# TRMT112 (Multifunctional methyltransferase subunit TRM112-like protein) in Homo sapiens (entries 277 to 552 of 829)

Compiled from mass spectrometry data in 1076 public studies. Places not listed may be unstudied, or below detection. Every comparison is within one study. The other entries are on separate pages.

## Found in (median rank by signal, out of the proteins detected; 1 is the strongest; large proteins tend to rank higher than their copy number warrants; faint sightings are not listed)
keratinocytes — no. 1500 of 4200 (5 studies, 1200 to 2100)
chronic lymphocytic leukemia cells — no. 1400 of 3800 (3 studies, 1400 to 1800)
Calu-3 cells (Homo sapiens with Severe acute respiratory syndrome coronavirus 2) — no. 2000 of 7400 (4 studies, 1100 to 4600)
T24 cells — no. 1300 of 3000 (3 studies, 260 to 2600)
cultured adipocytes — no. 1800 of 6000 (1 study)
endometrium — no. 1500 of 4000 (1 study)
cardiac organoids — no. 1700 of 5200 (2 studies, 1400 to 1900)
adipose-derived stem cells — no. 1300 of 3100 (1 study)
neurons — no. 1800 of 5800 (1 study)
TT cells — no. 2100 of 8100 (1 study)
bone marrow leukemic blasts — no. 1100 of 2200 (1 study)
Expi293F cells — no. 1400 of 3400 (1 study)
lung microvascular endothelial cells — no. 1600 of 4600 (1 study)
peripheral blood mononuclear cells — no. 1800 of 5900 (2 studies, 1600 to 2000)
AGS cells — no. 1700 of 5300 (3 studies, 900 to 1800)
differentiated SH-SY5Y cells — no. 860 of 1300 (1 study)
SCaBER cells — no. 1700 of 5400 (1 study)
MM6 cells — no. 1800 of 5900 (1 study)
RCC4 cells — no. 1900 of 6300 (1 study)
Caco-2 cells (Homo sapiens with Severe acute respiratory syndrome coronavirus 2) — no. 1700 of 5100 (4 studies, 1200 to 2500)
AsPC-1 cells — no. 1700 of 5300 (2 studies, 950 to 2500)
neuroepithelial stem cells — no. 1300 of 3200 (1 study)
BJ-5ta cells — no. 1900 of 6400 (1 study)
HPNE cells — no. 1700 of 4900 (1 study)
CD4+ CAR-T cells — no. 1700 of 5100 (1 study)
Burkitt lymphoma tumor — no. 1700 of 4900 (1 study)
MKL-1 cells (Homo sapiens with Merkel cell polyomavirus) — no. 1500 of 3900 (1 study)
SK-N-SH cells (Homo sapiens with West Nile virus) — no. 1400 of 3200 (1 study)
choroid plexus organoids — no. 1900 of 6300 (1 study)
subcutaneous adipose tissue — no. 1500 of 3900 (1 study)
UT-7 cells — no. 1800 of 5900 (1 study)
embryo — no. 830 of 1200 (1 study)
NCI-H1975 cells — no. 2100 of 7900 (1 study)
MDA-MB-231 cells — no. 1600 of 4700 (33 studies, middle half 1200 to 2700)
AML cells — no. 1900 of 6000 (3 studies, 1500 to 4100)
tumor pericytes — no. 1800 of 5600 (1 study)
OCI-AML2 cells — no. 1800 of 5200 (2 studies, 1700 to 1800)
BxPC-3 cells — no. 1400 of 3300 (3 studies, 1400 to 1500)
786-O cells — no. 1100 of 1900 (2 studies, 670 to 1400)
granulosa cells — no. 1600 of 4600 (2 studies, 1400 to 1900)
vertebra — no. 1800 of 5700 (1 study)
SK-N-SH cells (Homo sapiens with Japanese encephalitis virus) — no. 1400 of 3200 (1 study)
pancreatic cancer cells — no. 2000 of 7000 (2 studies, 630 to 3500)
SK-MEL-28 cells — no. 2000 of 7000 (2 studies, 1400 to 2700)
tumor — no. 2000 of 6200 (1 study)
C-28/I2 cells — no. 1500 of 3800 (1 study)
HK-2 cells — no. 1700 of 4600 (2 studies, 1200 to 2200)
dental pulp stem cells — no. 1600 of 4400 (1 study)
SNU-387 cells — no. 2000 of 6300 (2 studies, 1100 to 2900)
T cells — no. 1400 of 3300 (4 studies, 810 to 1900)
urinary bladder — no. 1700 of 4600 (1 study)
BT-474 cells — no. 1900 of 5800 (4 studies, 710 to 3800)
CD8+ CAR-T cells — no. 2000 of 6400 (1 study)
Calu-3 cells — no. 2200 of 7400 (2 studies, 1500 to 2800)
HFF-1 cells — no. 1700 of 4700 (4 studies, 980 to 3500)
ERα-CALUX cells — no. 1700 of 4700 (1 study)
OCI-AML5 cells — no. 1900 of 5900 (1 study)
MOLM-13 cells — no. 2200 of 7600 (2 studies, 2100 to 2300)
HGEK-16 gingival keratinocytes (Homo sapiens with Aggregatibacter actinomycetemcomitans) — no. 1400 of 3300 (1 study)
Caco-2 cells — no. 1800 of 5200 (5 studies, 1200 to 2500)
cerebral organoids — no. 1800 of 5400 (7 studies, 710 to 2800)
HepG2 cells — no. 1900 of 5800 (21 studies, middle half 1300 to 2800)
SK-N-BE(2) cells (Homo sapiens with Human alphaherpesvirus 3) — no. 1900 of 5600 (1 study)
MV4-11 cells — no. 2000 of 6000 (5 studies, 1000 to 2500)
T47D cells — no. 1700 of 4300 (8 studies, middle half 1100 to 2600)
oral squamous cell carcinoma tissue — no. 1000 of 1700 (1 study)
ACH-3P cells — no. 1300 of 2600 (1 study)
PL-21 cells — no. 1900 of 5700 (1 study)
MEG-01 cells — no. 2200 of 7300 (2 studies, 1200 to 3100)
brain microvascular endothelial cells — no. 1800 of 4900 (5 studies, 1600 to 2100)
colorectal tumor — no. 2000 of 6100 (3 studies, 1900 to 2300)
HEL92.1.7 cells — no. 2000 of 5800 (1 study)
limbal epithelial stem cells — no. 1600 of 4100 (1 study)
intestinal epithelial cell monolayers — no. 1900 of 5500 (1 study)
breast tumor — no. 1600 of 3900 (6 studies, 1200 to 3800)
glioblastoma stem cells — no. 1500 of 3400 (1 study)
liver metastasis — no. 2200 of 7000 (1 study)
ECRF24 cells — no. 1500 of 3300 (1 study)
THP-1 macrophages — no. 1900 of 5500 (6 studies, 1400 to 4700)
meningioma — no. 1200 of 2100 (1 study)
foreskin fibroblasts — no. 1400 of 3000 (3 studies, 970 to 4700)
neural stem cell spheroids — no. 1300 of 2600 (1 study)
HPAF-II cells — no. 1500 of 3400 (2 studies, 820 to 2200)
DKFZ-BT40 cells — no. 2000 of 5600 (1 study)
organotypic epidermis — no. 2100 of 6700 (1 study)
skin fibroblasts — no. 1800 of 4500 (6 studies, 220 to 2000)
bone marrow — no. 1600 of 3800 (2 studies, 1200 to 2000)
SK-HEP-1 cells — no. 1600 of 3600 (1 study)
lung adenocarcinoma cells — no. 2200 of 7100 (2 studies, 1300 to 3200)
sperm — no. 1900 of 5000 (4 studies, 830 to 4900)
peripheral blood AML blasts — no. 2000 of 5500 (1 study)
semen — no. 1100 of 1800 (1 study)
WPMY-1 cells — no. 1500 of 3100 (1 study)
hepatocytes — no. 1800 of 4500 (3 studies, 1500 to 3000)
MCF10A cells — no. 1800 of 4500 (10 studies, middle half 1300 to 2000)
SUIT-2.028 cells — no. 1100 of 1700 (1 study)
iPSC-derived dopaminergic neurons — no. 2500 of 8800 (1 study)
SU.86.86 cells — no. 2400 of 7900 (1 study)
HepAD38 cells — no. 1800 of 4400 (1 study)
SiHa cells (Homo sapiens with Human papillomavirus type 16) — no. 1700 of 3900 (1 study)
medulloblastoma — no. 2400 of 7700 (2 studies, 1400 to 3400)
colon organoids — no. 2000 of 5400 (2 studies, 1900 to 2100)
iPSC-derived cardiac cells — no. 2300 of 6800 (1 study)
trophectoderm stem cells — no. 1500 of 3000 (1 study)
bronchial epithelial cells — no. 1900 of 4600 (2 studies, 1800 to 2000)
bronchial epithelial cells (Homo sapiens with Severe acute respiratory syndrome coronavirus 2) — no. 2000 of 5400 (1 study)
U937 cells — no. 2000 of 5400 (6 studies, 870 to 3400)
BEAS-2B cells — no. 2000 of 5100 (2 studies, 520 to 3500)
NB1 cells — no. 2500 of 8300 (2 studies, 1700 to 3400)
iPSC-derived podocytes — no. 1600 of 3400 (1 study)
SD-1 cells — no. 2100 of 5700 (1 study)
head and neck squamous cell carcinoma tumor — no. 2700 of 9200 (1 study)
HPDE cells — no. 1400 of 2500 (1 study)
aortic valve — no. 1700 of 3800 (1 study)
left ventricle — no. 2100 of 5600 (4 studies, 1700 to 3800)
AC16 cells — no. 2300 of 6500 (2 studies, 1800 to 2700)
olfactory neuroepithelial cells — no. 1500 of 2900 (1 study)
Huh-7 Lunet cells — no. 1500 of 2700 (1 study)
liver sinusoidal endothelial cells — no. 2300 of 6800 (1 study)
AC16 cells (Homo sapiens with Severe acute respiratory syndrome coronavirus 2) — no. 1900 of 4400 (1 study)
MKN cells — no. 1300 of 2200 (1 study)
bronchial epithelial cells (Homo sapiens with Severe acute respiratory syndrome-related coronavirus) — no. 2100 of 5400 (1 study)
transplanted colon organoids — no. 1900 of 4700 (1 study)
high-grade glioma — no. 1700 of 3500 (2 studies, 1300 to 2100)
adrenal gland — no. 2400 of 6900 (2 studies, 2300 to 2400)
left ventricle myocardium — no. 1500 of 2800 (1 study)
SIG-M5 cells — no. 2200 of 5800 (1 study)
hepatocyte-like cells — no. 1600 of 3300 (1 study)
PC-3 and PC-3M cells — no. 1500 of 2600 (1 study)
A431/CCKBR cells — no. 1700 of 3500 (1 study)
RMG-1 cells — no. 1400 of 2500 (1 study)
hepatocyte spheroids — no. 1700 of 3700 (1 study)
NUGC cells — no. 1400 of 2200 (1 study)
kidney organoids — no. 1800 of 3800 (2 studies, 960 to 2600)
Ewing sarcoma xenograft tumors (Homo sapiens with Mus musculus) — no. 2200 of 5600 (1 study)
OV231 cells — no. 2500 of 7200 (1 study)
glioma stem cells — no. 2700 of 8500 (2 studies, 2600 to 2800)
H226 cells — no. 1600 of 3100 (1 study)
Capan-2 cells — no. 1400 of 2400 (3 studies, 180 to 2000)
ME-1 cells — no. 2200 of 5800 (1 study)
Huh7 cells (Homo sapiens with Zika virus) — no. 1200 of 1800 (1 study)
H1944 cells — no. 1500 of 2700 (1 study)
SCC-25 cells — no. 1700 of 3300 (1 study)
iPS cells — no. 1800 of 3800 (4 studies, 1700 to 2100)
trophectoderm-like cells — no. 2800 of 8600 (1 study)
LGG275 astrocytoma cells — no. 2200 of 5300 (1 study)
skull — no. 2100 of 5100 (1 study)
peripheral blood leukemia cells — no. 2200 of 5600 (3 studies, 1900 to 2400)
A673 cells — no. 2300 of 5900 (2 studies, 1600 to 2900)
pancreatic neuroendocrine neoplasm — no. 2500 of 7000 (1 study)
SET-2 cells — no. 2300 of 5900 (1 study)
HepaRG cells — no. 1500 of 2400 (1 study)
gastric cancer cell lines — no. 2600 of 7500 (1 study)
MOLT-4 cells — no. 2200 of 5600 (2 studies, 2100 to 2400)
pancreatic stellate cells — no. 2000 of 4200 (1 study)
glioblastoma primary cells — no. 1700 of 3200 (1 study)
QH cells — no. 1800 of 3500 (1 study)
medulla oblongata — no. 1600 of 2900 (1 study)
iPSC-derived neurons — no. 2500 of 6800 (6 studies, 1100 to 3000)
podocytes — no. 1500 of 2400 (1 study)
differentiated neurons — no. 1700 of 3200 (1 study)
skeletal muscle fibers — no. 1400 of 2200 (1 study)
DKFZ-BT66 cells — no. 2300 of 5700 (1 study)
MDA-MB-468 cells — no. 2400 of 6200 (4 studies, 1600 to 3700)
dermal lymphatic endothelial cells — no. 2100 of 4600 (1 study)
cancer cell lines — no. 2600 of 6900 (2 studies, 1800 to 3400)
Patu-T cells — no. 1600 of 2800 (1 study)
gingival fibroblasts (Homo sapiens with Human alphaherpesvirus 1) — no. 2200 of 5200 (1 study)
vertebra bone marrow — no. 2300 of 5400 (1 study)
JHOC-5 cells — no. 2600 of 6900 (2 studies, 750 to 4400)
pericytes (Homo sapiens with Human immunodeficiency virus 1 with Severe acute respiratory syndrome coronavirus 2) — no. 2500 of 6500 (1 study)
colorectal cancer organoids — no. 2500 of 6300 (2 studies, 1300 to 3700)
left atrium — no. 2300 of 5300 (1 study)
WaGa cells (Homo sapiens with Merkel cell polyomavirus) — no. 2000 of 4200 (1 study)
pelvis — no. 2300 of 5400 (1 study)
femoral artery — no. 1900 of 3600 (1 study)
rectal cancer — no. 2000 of 4000 (1 study)
PNT1A cells — no. 2300 of 5300 (1 study)
umbilical vein endothelial cells — no. 2400 of 5600 (4 studies, 1100 to 3600)
paraganglioma — no. 1900 of 3500 (1 study)
JJN-3 cells — no. 2900 of 8400 (1 study)
C3A cells — no. 1900 of 3400 (1 study)
right atrium — no. 2300 of 5200 (2 studies, 2000 to 2700)
2-cell embryo — no. 2500 of 6100 (1 study)
ARPE-19 cells — no. 2600 of 6600 (2 studies, 1300 to 4000)
pelvis bone marrow — no. 2400 of 5500 (1 study)
kidney — no. 2600 of 6400 (1 study)
synovial fibroblasts — no. 2500 of 6000 (1 study)
SNU-C5 cells (Homo sapiens with Escherichia coli) — no. 3100 of 9100 (1 study)
iPSC-derived myoblasts — no. 2500 of 5700 (1 study)
cartilage chondrocytes — no. 1800 of 3100 (1 study)
iPSC-derived astrocytes — no. 2700 of 6900 (3 studies, 1600 to 3600)
CuFi-5 cells — no. 2000 of 3700 (1 study)
adrenal medulla — no. 1600 of 2400 (1 study)
MAST109 cells — no. 3100 of 8700 (1 study)
cerebellum — no. 1900 of 3400 (2 studies, 1700 to 2100)
Mast97 cells — no. 3100 of 8700 (1 study)
motor cortex — no. 1800 of 3000 (1 study)
microglia — no. 2800 of 7200 (1 study)
293T cells — no. 2400 of 5400 (2 studies, 1500 to 3400)
Huh7 cells (Homo sapiens with Severe acute respiratory syndrome coronavirus 2) — no. 2500 of 5900 (2 studies, 1500 to 3600)
THP-1 cells (Homo sapiens with Semliki Forest virus) — no. 2300 of 4900 (1 study)
bone marrow mesenchymal stromal cells — no. 2500 of 5800 (1 study)
HFF-1 cells (Homo sapiens with Monkeypox virus) — no. 1800 of 3000 (1 study)
CD34+ bone marrow cells — no. 2100 of 4100 (1 study)
prostate — no. 2300 of 4700 (2 studies, 1500 to 3000)
embryoid bodies — no. 2800 of 7200 (1 study)
esophagus — no. 1900 of 3400 (1 study)
pericytes (Homo sapiens with Severe acute respiratory syndrome coronavirus 2) — no. 2700 of 6500 (1 study)
Panc 10.05 cells — no. 2500 of 5500 (1 study)
trophoblast stem cells — no. 2400 of 5200 (2 studies, 2000 to 2800)
oral squamous cell carcinoma — no. 2300 of 4600 (1 study)
PEO1 cells — no. 2700 of 6300 (1 study)
bone marrow plasma cells — no. 2400 of 4900 (2 studies, 700 to 4000)
BT-549 cells — no. 2600 of 5900 (4 studies, 1300 to 3500)
anterior lens capsule — no. 2500 of 5500 (1 study)
HFF-1 cells (Homo sapiens with Human betaherpesvirus 5) — no. 2400 of 5100 (1 study)
retinal pigment epithelium — no. 2900 of 7100 (1 study)
MCF7-TR cells — no. 1900 of 3100 (1 study)
OMM2.3 cells — no. 1900 of 3300 (1 study)
skeletal muscle myotubes — no. 2000 of 3400 (2 studies, 1800 to 2200)
AML blasts — no. 2600 of 5800 (2 studies, 2400 to 2700)
SW1990 cells — no. 2800 of 7000 (1 study)
peripheral blood leukocytes — no. 2200 of 4100 (1 study)
HK-2 cells (Homo sapiens with Severe acute respiratory syndrome coronavirus 2) — no. 2200 of 4300 (1 study)
ventricular zone — no. 1700 of 2600 (1 study)
ABC-1 cells — no. 2000 of 3300 (1 study)
A-498 cells — no. 2500 of 5300 (2 studies, 1100 to 3900)
SNU-C5 cells — no. 3100 of 8000 (1 study)
HSC-6 cells — no. 2000 of 3200 (1 study)
breast — no. 2600 of 5900 (3 studies, 1600 to 3600)
stratum corneum — no. 2000 of 3500 (1 study)
mature monocyte-derived dendritic cells — no. 2100 of 3800 (1 study)
lung tumor — no. 2400 of 4700 (5 studies, 2200 to 3600)
monocyte-derived macrophages — no. 2600 of 5700 (6 studies, 1500 to 3400)
primary hepatocytes — no. 2500 of 5400 (2 studies, 2300 to 2700)
SF188 cells — no. 1800 of 2800 (1 study)
GSC456 glioblastoma stem cells — no. 2900 of 7000 (1 study)
monocyte-derived mature dendritic cells — no. 2200 of 3900 (1 study)
acute myeloid leukemia cells — no. 2300 of 4300 (1 study)
HaCaT cells (Homo sapiens with Human alphaherpesvirus 1) — no. 2600 of 5800 (1 study)
KYSE-270 cells — no. 3200 of 8300 (1 study)
brown adipocytes — no. 1900 of 3100 (1 study)
cardiac microtissue — no. 2000 of 3300 (1 study)
differentiated neural progenitor cells — no. 2700 of 5900 (1 study)
BT-20 cells — no. 2700 of 6000 (2 studies, 1000 to 4400)
regulatory T cells — no. 2000 of 3100 (1 study)
fibroblasts — no. 2700 of 6000 (4 studies, 1600 to 4700)
U1 cells (Homo sapiens with Human immunodeficiency virus 1) — no. 2800 of 6400 (1 study)
skin tumor — no. 2900 of 6500 (1 study)
epidermis of skin equivalent — no. 2200 of 3700 (1 study)
pancreatic duct-like organoids — no. 2600 of 5200 (2 studies, 2500 to 2700)
HUVEC — no. 2900 of 6500 (5 studies, 1600 to 3600)
T2 cells — no. 2500 of 4700 (1 study)
colon goblet cells — no. 3000 of 6800 (1 study)
THP-1 cells (Homo sapiens with Mycobacterium marinum) — no. 2000 of 3100 (1 study)
PeTa cells — no. 2200 of 3700 (1 study)
germinal vesicle oocytes — no. 2900 of 6000 (1 study)
conventional CD4+ T cells — no. 2000 of 3000 (1 study)
liver — no. 2600 of 4800 (10 studies, middle half 2500 to 3000)
KCNR cells — no. 3400 of 8700 (1 study)
RC-K8 cells — no. 3300 of 7800 (1 study)
luminal progenitor cells — no. 2800 of 5800 (1 study)
NALM-6 cells — no. 3400 of 8100 (1 study)
thymus — no. 2100 of 3100 (1 study)
bone marrow stromal stem cells — no. 2300 of 3700 (1 study)
monocyte-derived mature dendritic cells (Homo sapiens with Human alphaherpesvirus 2) — no. 2300 of 3900 (1 study)
MUTZ-3 cells — no. 2400 of 4200 (1 study)
honeycomb cyst airway — no. 2200 of 3500 (1 study)
medulloblastoma tumor — no. 3400 of 8300 (1 study)
induced neurons — no. 2800 of 5400 (4 studies, 1700 to 5300)
colon mucosa — no. 2600 of 4600 (2 studies, 2200 to 2900)
cortical organoids — no. 2800 of 5500 (2 studies, 2100 to 3500)
T-ALL cells — no. 3300 of 7500 (1 study)
stem cell-derived cerebral organoids — no. 2800 of 5600 (1 study)
A549 cells (Homo sapiens with Simian adenovirus Y25 with Severe acute respiratory syndrome coronavirus 2) — no. 3000 of 6400 (1 study)